Title: Arabidopsis thaliana AP3-complex subunit beta-A (AP3BA) [Q9M2T1]

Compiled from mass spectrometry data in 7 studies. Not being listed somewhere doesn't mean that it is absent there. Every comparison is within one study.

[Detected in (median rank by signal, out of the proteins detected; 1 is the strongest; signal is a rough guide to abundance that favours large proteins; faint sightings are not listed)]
- root: no. 3000 of 7600 (3 studies, 1100 to 3000)
- seedling: no. 2800 of 5700 (2 studies, 1700 to 3900)
- shoot: no. 3600 of 6100 (2 studies, 3400 to 3800)

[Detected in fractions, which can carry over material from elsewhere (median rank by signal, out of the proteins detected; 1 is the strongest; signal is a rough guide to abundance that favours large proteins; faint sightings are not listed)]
- leaf apoplast, apoplastic fluid (Arabidopsis thaliana with Albugo candida): no. 610 of 2000 (1 study)

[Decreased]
- seeds of Arabidopsis thaliana accession Cvi-0 vs seeds of Arabidopsis thaliana accession Col-0 | Cvi-0 vs Col-0, imbibed seeds, monosomal fraction | 6.9-fold (n=3)
- seeds of Arabidopsis thaliana accession Cvi-0 vs seeds of Arabidopsis thaliana accession Col-0 | Cvi-0 vs Col-0, imbibed seeds, polysomal fraction | 2.8-fold (n=3)

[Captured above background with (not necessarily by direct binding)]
- streptavidin pull-downs from biotin-treated Arabidopsis thaliana seedlings expressing TurboID fusions | RSB-TurboID pull-down vs YFP-TurboID control | 4.9-fold (n=3)